## P03987 – Ig gamma-3 chain C region in Mus musculus

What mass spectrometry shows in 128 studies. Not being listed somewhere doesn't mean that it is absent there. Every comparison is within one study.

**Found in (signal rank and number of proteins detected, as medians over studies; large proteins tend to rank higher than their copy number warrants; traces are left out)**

* ascites [no. 64 of 1500 (2 studies, 56 to 71)]
* afferent mesenteric lymph [no. 31 of 330 (1 study)]
* efferent mesenteric lymph [no. 32 of 350 (1 study)]
* blood plasma [no. 36 of 400 (12 studies, middle half 32 to 52)]
* amniotic fluid [no. 56 of 530 (1 study)]
* blood plasma (Mus musculus with Candida albicans) [no. 70 of 450 (1 study)]
* cerebrospinal fluid [no. 88 of 700 (4 studies, 48 to 150)]
* subcutaneous adipose tissue [no. 280 of 6200 (2 studies, 270 to 300)]
* subcutaneous white adipose tissue [no. 320 of 6900 (2 studies, 260 to 370)]
* blood serum [no. 85 of 350 (5 studies, 59 to 200)]
* bronchoalveolar lavage fluid [no. 230 of 1900 (2 studies, 110 to 340)]
* visceral adipose tissue [no. 460 of 6300 (2 studies, 290 to 640)]
* ovary [no. 570 of 5900 (1 study)]
* cornea [no. 280 of 1100 (1 study)]
* aorta [no. 410 of 2200 (2 studies, 270 to 550)]
* epididymal white adipose tissue [no. 670 of 4600 (4 studies, 240 to 1000)]
* lung [no. 740 of 4800 (8 studies, middle half 440 to 850)]
* back skin [no. 740 of 3600 (1 study)]
* muscle [no. 740 of 3500 (1 study)]
* brain interstitial fluid [no. 280 of 510 (1 study)]
* saliva [no. 660 of 2700 (1 study)]
* tendon [no. 750 of 3000 (2 studies, 430 to 1100)]
* urine [no. 540 of 1300 (2 studies, 350 to 720)]
* left ventricle [no. 1100 of 4600 (3 studies, 540 to 1800)]
* skeletal muscle [no. 920 of 3200 (5 studies, 290 to 1400)]
* ear dermis [no. 730 of 2000 (1 study)]
* soleus muscle [no. 1000 of 3300 (2 studies)]
* muscle-tendon junction [no. 1100 of 3400 (1 study)]
* brown adipose tissue [no. 1400 of 4600 (9 studies, middle half 1200 to 2100)]
* testis [no. 1900 of 6700 (2 studies, 1700 to 2000)]
* sciatic nerve [no. 1400 of 3900 (2 studies, 1300 to 1500)]
* lung tumor [no. 1700 of 5000 (2 studies, 1500 to 1900)]
* submandibular gland [no. 1500 of 3900 (1 study)]
* cardiac outflow tract [no. 2000 of 6200 (1 study)]
* gastrocnemius muscle [no. 1300 of 2300 (2 studies, 1000 to 1600)]
* kidney [no. 1900 of 4900 (8 studies, middle half 1300 to 2300)]
* heart left ventricle [no. 2000 of 4700 (2 studies, 1600 to 2300)]
* sublingual gland [no. 1900 of 3900 (1 study)]
* embryo head [no. 2700 of 7400 (1 study)]
* liver [no. 2400 of 5700 (26 studies, middle half 1800 to 2900)]
* forepaw [no. 2100 of 3500 (1 study)]
* cecum [no. 2300 of 4200 (1 study)]
* brain [no. 3700 of 7500 (5 studies, 450 to 7200)]
* colon [no. 2700 of 3900 (3 studies, 1400 to 3200)]
* small intestine [no. 4000 of 6900 (1 study)]
* glomeruli [no. 5100 of 9700 (1 study)]
* posterior presomitic mesoderm [no. 4800 of 7400 (1 study)]
* colon epithelial cells [no. 5200 of 7700 (1 study)]
* spinal cord macrophages [no. 5700 of 8400 (1 study)]

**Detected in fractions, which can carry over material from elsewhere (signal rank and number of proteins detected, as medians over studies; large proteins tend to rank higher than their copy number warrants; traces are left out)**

* blood serum, extracellular vesicles (Mus musculus with Leishmania infantum) [no. 45 of 280 (1 study)]
* blood serum, glycoprotein enrichment [no. 110 of 600 (1 study)]
* blood plasma, extracellular vesicles [no. 190 of 1700 (2 studies, 140 to 230)]
* lung, soluble fraction [no. 300 of 1900 (1 study)]
* lung, insoluble fraction [no. 380 of 2000 (1 study)]
* gastrocnemius muscle, soluble fraction [no. 1200 of 4300 (1 study)]
* heart left ventricle, soluble fraction [no. 1400 of 5500 (1 study)]

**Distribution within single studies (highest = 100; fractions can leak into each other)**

* tendon 100, skeletal muscle 31, muscle-tendon junction 21
* kidney 100, liver 79, brain 31

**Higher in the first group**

* day 15 vs day 13 [amniotic fluid of mouse fetuses]: 3.5x (n=3)
* malaria-associated ARDS at 7 days post-infection vs uninfected control [serum of adult male DBA/2 mice]: 3.1x (n=4)
* malaria-associated ARDS at 9 days post-infection vs uninfected control [serum of adult male DBA/2 mice]: 7x (n=4)
* malaria-associated ARDS at 9 days post-infection vs uninfected control [DTT/ACN-treated serum of adult male DBA/2 mice]: 4.1x (n=4)
* malaria-associated ARDS at 7 days post-infection vs uninfected control [TCA/acetone-precipitated serum of adult male DBA/2 mice]: 3.2x (n=4)
* malaria-associated ARDS at 9 days post-infection vs uninfected control [TCA/acetone-precipitated serum of adult male DBA/2 mice]: 6.1x (n=4)
* bleomycin (21 days) vs PBS, in wild type [lung of adult C57BL/6J mice]: 2.6x (n=3)
* imiquimod with vehicle gel vs vehicle gel only [back skin of adult mice]: 1.8x (n=6)
* smooth muscle-specific LRP1 knockout vs wild type [superior mesenteric artery of 14-week-old mice]: 3.9x (n=4)
* corneal abrasion (18 h) vs basal, in Pax6+/+ mice [tears of adult female mice]: 3.7x (n=5)
* corneal abrasion (18 h) vs basal, in Pax6+/- mutant mice [tears of adult female mice]: 29x (n=5)
* human aromatase overexpression (AROM+) vs wild type [testis of 11-month-old male mice]: 11x (n=3)

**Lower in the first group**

* day 17 vs day 15 [amniotic fluid of mouse fetuses]: 3x (n=3)
* Candida albicans infection vs naive, in wild-type mice [blood plasma of C57BL/6J wild-type mice]: 2.5x (n=6)
* yeast infection (72 h) vs naive, in wild-type mice [blood plasma of 8-week-old C57BL/6J wild-type mice]: 2.5x (n=6)
* 8 weeks high-fat diet vs 8 weeks regular chow [epididymal visceral white adipose tissue of mice]: 3.7x (n=5)
* sepsis-associated acute kidney injury vs sepsis without kidney injury, both 24 h after LPS [kidney of adult male C57BL/6 mice]: 7.1x (n=6)
* high-fat diet vs normal chow diet [liver of mice]: 2.4x (n=8)
* Adh5 knockout vs wild type, both bleomycin-treated [lung of adult C57BL/6J mice]: 2.5x (n=3)
* zileuton vs vehicle gel, both with imiquimod [back skin of adult mice]: 1.8x (n=6)
* cold (5 °C) vs thermoneutral (30 °C), 3 weeks [subcutaneous white adipose tissue of male C57BL/6J mice]: 1.8x (n=5)

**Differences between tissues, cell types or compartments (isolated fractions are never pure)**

* kidney vs brain [Mus musculus]: 3.2x higher (n=2)
* liver vs brain [Mus musculus]: 2.5x higher (n=2)
* tendon vs central muscle [soleus muscle of mice, dissected into parts]: 3x higher (n=4)
* tendon vs muscle-tendon junction [soleus muscle of mice, dissected into parts]: 4.9x higher (n=4)